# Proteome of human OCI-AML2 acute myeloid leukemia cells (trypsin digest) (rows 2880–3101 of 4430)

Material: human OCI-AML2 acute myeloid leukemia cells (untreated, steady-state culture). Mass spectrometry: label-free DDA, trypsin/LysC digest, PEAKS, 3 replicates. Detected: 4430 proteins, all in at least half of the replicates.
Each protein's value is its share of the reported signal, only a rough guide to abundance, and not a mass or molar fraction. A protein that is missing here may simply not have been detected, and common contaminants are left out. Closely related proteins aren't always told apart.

| gene | description | abundance (ppm) |
| --- | --- | --- |
| RP2 | Protein XRP2 | 13 |
| LIN7C | Protein lin-7 homolog C | 13 |
| MZT2B | Mitotic-spindle organizing protein 2B | 13 |
| MVD | Diphosphomevalonate decarboxylase | 13 |
| ZMAT2 | Zinc finger matrin-type protein 2 | 13 |
| CDKN2C | Cyclin-dependent kinase 4 inhibitor C | 13 |
| INTS6 | Integrator complex subunit 6 | 13 |
| NUDT7 | Peroxisomal coenzyme A diphosphatase NUDT7 | 13 |
| SUZ12 | Polycomb protein SUZ12 | 13 |
| HPDL | 4-hydroxyphenylpyruvate dioxygenase-like protein | 13 |
| MRPL27 | Large ribosomal subunit protein bL27m | 13 |
| BOLA3 | BolA-like protein 3 | 13 |
| DMAP1 | DNA methyltransferase 1-associated protein 1 | 13 |
| MYADM | Myeloid-associated differentiation marker | 13 |
| SCARB1 | Scavenger receptor class B member 1 | 13 |
| GALNT7 | N-acetylgalactosaminyltransferase 7 | 13 |
| TAP2 | Antigen peptide transporter 2 | 13 |
| DERA | Deoxyribose-phosphate aldolase | 13 |
| APIP | Methylthioribulose-1-phosphate dehydratase | 13 |
| UBE2C | Ubiquitin-conjugating enzyme E2 C | 13 |
| KYNU | Kynureninase | 13 |
| BORCS6 | BLOC-1-related complex subunit 6 | 13 |
| TM9SF4 | Transmembrane 9 superfamily member 4 | 13 |
| MALSU1 | Mitochondrial assembly of ribosomal large subunit protein 1 | 13 |
| PIK3CD | Phosphatidylinositol 4,5-bisphosphate 3-kinase catalytic subunit delta isoform | 13 |
| H3C1 | Histone H3.1 | 13 |
| CCDC9 | Coiled-coil domain-containing protein 9 | 13 |
| CLEC16A | Protein CLEC16A | 13 |
| CCPG1 | Cell cycle progression protein 1 | 13 |
| ARRDC1 | Arrestin domain-containing protein 1 | 13 |
| NFKBIE | NF-kappa-B inhibitor epsilon | 13 |
| MED18 | Mediator of RNA polymerase II transcription subunit 18 | 13 |
| ELOA | Elongin-A | 13 |
| LYPLAL1 | Lysophospholipase-like protein 1 | 13 |
| POLR2G | DNA-directed RNA polymerase II subunit RPB7 | 13 |
| GRK6 | G protein-coupled receptor kinase 6 | 13 |
| MBP | Myelin basic protein | 13 |
| CARD8 | Caspase recruitment domain-containing protein 8 | 13 |
| NUDT15 | Nucleotide triphosphate diphosphatase NUDT15 | 13 |
| LAIR1 | Leukocyte-associated immunoglobulin-like receptor 1 | 13 |
| NELFCD | Negative elongation factor C/D | 13 |
| COG1 | Conserved oligomeric Golgi complex subunit 1 | 13 |
| ASPH | Aspartyl/asparaginyl beta-hydroxylase | 13 |
| EPHX1 | Epoxide hydrolase 1 | 13 |
| DOCK5 | Dedicator of cytokinesis protein 5 | 13 |
| GID8 | Glucose-induced degradation protein 8 homolog | 13 |
| HEBP1 | Heme-binding protein 1 | 13 |
| CHLSN | Protein cholesin | 13 |
| XPC | DNA repair protein complementing XP-C cells | 13 |
| FECH | Ferrochelatase, mitochondrial | 13 |
| GIGYF2 | GRB10-interacting GYF protein 2 | 13 |
| C1D | Nuclear nucleic acid-binding protein C1D | 13 |
| PDPR | Pyruvate dehydrogenase phosphatase regulatory subunit, mitochondrial | 13 |
| CEPT1 | Choline/ethanolaminephosphotransferase 1 | 13 |
| TRAPPC12 | Trafficking protein particle complex subunit 12 | 13 |
| ACTR1B | Beta-centractin | 13 |
| COQ5 | 2-methoxy-6-polyprenyl-1,4-benzoquinol methylase, mitochondrial | 13 |
| GUSB | Beta-glucuronidase | 13 |
| MRPL4 | Large ribosomal subunit protein uL4m | 13 |
| WDR89 | WD repeat-containing protein 89 | 13 |
| GALNT1 | Polypeptide N-acetylgalactosaminyltransferase 1 | 13 |
| IRF2BP2 | Interferon regulatory factor 2-binding protein 2 | 13 |
| TAF5 | Transcription initiation factor TFIID subunit 5 | 13 |
| BCKDK | Branched-chain alpha-ketoacid dehydrogenase kinase | 12 |
| CARS1 | Cysteine--tRNA ligase, cytoplasmic | 12 |
| HERC2 | E3 ubiquitin-protein ligase HERC2 | 12 |
| TSSC4 | U5 small nuclear ribonucleoprotein TSSC4 | 12 |
| FXN | Frataxin, mitochondrial | 12 |
| S100A10 | Protein S100-A10 | 12 |
| CTDSPL2 | CTD small phosphatase-like protein 2 | 12 |
| ZNF185 | Zinc finger protein 185 | 12 |
| NHLRC2 | NHL repeat-containing protein 2 | 12 |
| ZNF830 | Zinc finger protein 830 | 12 |
| HPCAL1 | Hippocalcin-like protein 1 | 12 |
| GSTZ1 | Maleylacetoacetate isomerase | 12 |
| PURB | Transcriptional regulator protein Pur-beta | 12 |
| TTC5 | Tetratricopeptide repeat protein 5 | 12 |
| GTF3C3 | General transcription factor 3C polypeptide 3 | 12 |
| YRDC | Threonylcarbamoyl-AMP synthase | 12 |
| AGPAT3 | 1-acyl-sn-glycerol-3-phosphate acyltransferase gamma | 12 |
| TIMELESS | Protein timeless homolog | 12 |
| PITPNA | Phosphatidylinositol transfer protein alpha isoform | 12 |
| PRKCI | Protein kinase C iota type | 12 |
| GINS2 | DNA replication complex GINS protein PSF2 | 12 |
| FNTA | Protein farnesyltransferase/geranylgeranyltransferase type-1 subunit alpha | 12 |
| KNTC1 | Kinetochore-associated protein 1 | 12 |
| MRPL44 | Large ribosomal subunit protein mL44 | 12 |
| PRKAA1 | 5'-AMP-activated protein kinase catalytic subunit alpha-1 | 12 |
| FOCAD | Focadhesin | 12 |
| STAM | Signal transducing adapter molecule 1 | 12 |
| ADPRS | ADP-ribosylhydrolase ARH3 | 12 |
| MPDU1 | Mannose-P-dolichol utilization defect 1 protein | 12 |
| LTN1 | E3 ubiquitin-protein ligase listerin | 12 |
| FBXO22 | F-box only protein 22 | 12 |
| MIS18BP1 | Mis18-binding protein 1 | 12 |
| MRPS11 | Small ribosomal subunit protein uS11m | 12 |
| AP3M1 | AP-3 complex subunit mu-1 | 12 |
| SUGP1 | SURP and G-patch domain-containing protein 1 | 12 |
| TRAFD1 | TRAF-type zinc finger domain-containing protein 1 | 12 |
| PARVG | Gamma-parvin | 12 |
| MRPL10 | Large ribosomal subunit protein uL10m | 12 |
| ELP3 | Elongator complex protein 3 | 12 |
| ANAPC5 | Anaphase-promoting complex subunit 5 | 12 |
| CDC16 | Cell division cycle protein 16 homolog | 12 |
| MOV10 | Helicase MOV-10 | 12 |
| TRIP13 | Pachytene checkpoint protein 2 homolog | 12 |
| ALG5 | Dolichyl-phosphate beta-glucosyltransferase | 12 |
| METTL13 | eEF1A lysine and N-terminal methyltransferase | 12 |
| DGKE | Diacylglycerol kinase epsilon | 12 |
| PTDSS1 | Phosphatidylserine synthase 1 | 12 |
| BMI1 | Polycomb complex protein BMI-1 | 12 |
| SNF8 | Vacuolar-sorting protein SNF8 | 12 |
| SETD2 | Histone-lysine N-methyltransferase SETD2 | 12 |
| ZCCHC3 | Zinc finger CCHC domain-containing protein 3 | 12 |
| WAC | WW domain-containing adapter protein with coiled-coil | 12 |
| TUBGCP4 | Gamma-tubulin complex component 4 | 12 |
| CFAP298 | Cilia- and flagella-associated protein 298 | 12 |
| MBD2 | Methyl-CpG-binding domain protein 2 | 12 |
| SMYD3 | Histone-lysine N-methyltransferase SMYD3 | 12 |
| CIAO2A | Cytosolic iron-sulfur assembly component 2A | 12 |
| ACSL5 | Long-chain-fatty-acid--CoA ligase 5 | 12 |
| BRAT1 | Integrator complex assembly factor BRAT1 | 12 |
| C19orf25 | UPF0449 protein C19orf25 | 12 |
| ABCD1 | ATP-binding cassette sub-family D member 1 | 12 |
| TIPIN | TIMELESS-interacting protein | 12 |
| QTRT1 | Queuine tRNA-ribosyltransferase catalytic subunit 1 | 12 |
| HMGN2 | Non-histone chromosomal protein HMG-17 | 12 |
| NFYB | Nuclear transcription factor Y subunit beta | 12 |
| RPS4Y1 | Small ribosomal subunit protein eS4, Y isoform 1 | 12 |
| MKRN2 | E3 ubiquitin-protein ligase makorin-2 | 12 |
| EMC3 | ER membrane protein complex subunit 3 | 12 |
| ABHD16A | Phosphatidylserine lipase ABHD16A | 12 |
| LSM14B | Protein LSM14 homolog B | 12 |
| NXF1 | Nuclear RNA export factor 1 | 12 |
| MTFP1 | Mitochondrial fission process protein 1 | 12 |
| SYAP1 | Synapse-associated protein 1 | 12 |
| MRPL34 | Large ribosomal subunit protein bL34m | 11 |
| FYTTD1 | UAP56-interacting factor | 11 |
| TAPBP | Tapasin | 11 |
| TRMT10A | tRNA methyltransferase 10 homolog A | 11 |
| CNOT2 | CCR4-NOT transcription complex subunit 2 | 11 |
| SLC35A4 | SLC35A4 upstream open reading frame protein | 11 |
| CYB5A | Cytochrome b5 | 11 |
| DGKZ | Diacylglycerol kinase zeta | 11 |
| ACOT8 | Acyl-coenzyme A thioesterase 8 | 11 |
| SLC25A24 | Mitochondrial adenyl nucleotide antiporter SLC25A24 | 11 |
| HDHD2 | Haloacid dehalogenase-like hydrolase domain-containing protein 2 | 11 |
| VPS26B | Vacuolar protein sorting-associated protein 26B | 11 |
| HDLBP | Vigilin | 11 |
| SETD1A | Histone-lysine N-methyltransferase SETD1A | 11 |
| NDRG3 | Protein NDRG3 | 11 |
| SLC4A8 | Electroneutral sodium bicarbonate exchanger 1 | 11 |
| ZC3HAV1L | Zinc finger CCCH-type antiviral protein 1-like | 11 |
| ANKRD27 | Ankyrin repeat domain-containing protein 27 | 11 |
| IPO8 | Importin-8 | 11 |
| NFS1 | Cysteine desulfurase | 11 |
| RPUSD2 | Pseudouridylate synthase RPUSD2 | 11 |
| TNPO3 | Transportin-3 | 11 |
| PHACTR3 | Phosphatase and actin regulator 3 | 11 |
| SEC11C | Signal peptidase complex catalytic subunit SEC11C | 11 |
| NSUN5 | 28S rRNA (cytosine-C(5))-methyltransferase | 11 |
| TMEM205 | Transmembrane protein 205 | 11 |
| TRAPPC8 | Trafficking protein particle complex subunit 8 | 11 |
| ALX1 | ALX homeobox protein 1 | 11 |
| SACS | Sacsin | 11 |
| NCAPG2 | Condensin-2 complex subunit G2 | 11 |
| MRPL14 | Large ribosomal subunit protein uL14m | 11 |
| RALB | Ras-related protein Ral-B | 11 |
| TCF20 | Transcription factor 20 | 11 |
| SPIN1 | Spindlin-1 | 11 |
| PLCB3 | 1-phosphatidylinositol 4,5-bisphosphate phosphodiesterase beta-3 | 11 |
| EP400 | E1A-binding protein p400 | 11 |
| MTF2 | Metal-response element-binding transcription factor 2 | 11 |
| TMEM70 | Transmembrane protein 70, mitochondrial | 11 |
| MEN1 | Menin | 11 |
| RIOX2 | Ribosomal oxygenase 2 | 11 |
| BAG1 | BAG family molecular chaperone regulator 1 | 11 |
| PSMF1 | Proteasome inhibitor PI31 subunit | 11 |
| CHMP6 | Charged multivesicular body protein 6 | 11 |
| TIAL1 | Nucleolysin TIAR | 11 |
| DTL | Denticleless protein homolog | 11 |
| SHKBP1 | SH3KBP1-binding protein 1 | 11 |
| XPO4 | Exportin-4 | 11 |
| MTX1 | Metaxin-1 | 11 |
| INTS12 | Integrator complex subunit 12 | 11 |
| MRPL32 | Large ribosomal subunit protein bL32m | 11 |
| SLC30A1 | Proton-coupled zinc antiporter SLC30A1 | 11 |
| STX6 | Syntaxin-6 | 11 |
| SASH3 | SAM and SH3 domain-containing protein 3 | 11 |
| MBD1 | Methyl-CpG-binding domain protein 1 | 11 |
| NDUFA3 | NADH dehydrogenase [ubiquinone] 1 alpha subcomplex subunit 3 | 11 |
| ARHGAP18 | Rho GTPase-activating protein 18 | 11 |
| EIF5A | Eukaryotic translation initiation factor 5A-1 | 11 |
| ATF7IP | Activating transcription factor 7-interacting protein 1 | 11 |
| PHPT1 | 14 kDa phosphohistidine phosphatase | 11 |
| CDC45 | Cell division control protein 45 homolog | 11 |
| ORC4 | Origin recognition complex subunit 4 | 11 |
| PIN4 | Peptidyl-prolyl cis-trans isomerase NIMA-interacting 4 | 11 |
| UBR2 | E3 ubiquitin-protein ligase UBR2 | 11 |
| CRYBG1 | Beta/gamma crystallin domain-containing protein 1 | 11 |
| GEMIN8 | Gem-associated protein 8 | 11 |
| ASPSCR1 | Tether containing UBX domain for GLUT4 | 11 |
| NDUFB1 | NADH dehydrogenase [ubiquinone] 1 beta subcomplex subunit 1 | 11 |
| STAT6 | Signal transducer and activator of transcription 6 | 11 |
| RDH14 | Retinol dehydrogenase 14 | 11 |
| TBC1D9B | TBC1 domain family member 9B | 11 |
| ERMP1 | Endoplasmic reticulum metallopeptidase 1 | 11 |
| ANLN | Anillin | 11 |
| KANSL3 | KAT8 regulatory NSL complex subunit 3 | 11 |
| HNMT | Histamine N-methyltransferase | 11 |
| TNKS1BP1 | 182 kDa tankyrase-1-binding protein | 11 |
| MED14 | Mediator of RNA polymerase II transcription subunit 14 | 11 |
| VPS11 | Vacuolar protein sorting-associated protein 11 homolog | 11 |
| KIF14 | Kinesin-like protein KIF14 | 11 |
| ABHD10 | Palmitoyl-protein thioesterase ABHD10, mitochondrial | 11 |
| PPP1R12A | Protein phosphatase 1 regulatory subunit 12A | 11 |
| RBM19 | Probable RNA-binding protein 19 | 11 |
| PROSER2 | Proline and serine-rich protein 2 | 11 |
| ZFP36L2 | mRNA decay activator protein ZFP36L2 | 11 |
| EMB | Embigin | 11 |
| PHF10 | PHD finger protein 10 | 11 |
| WDR7 | WD repeat-containing protein 7 | 11 |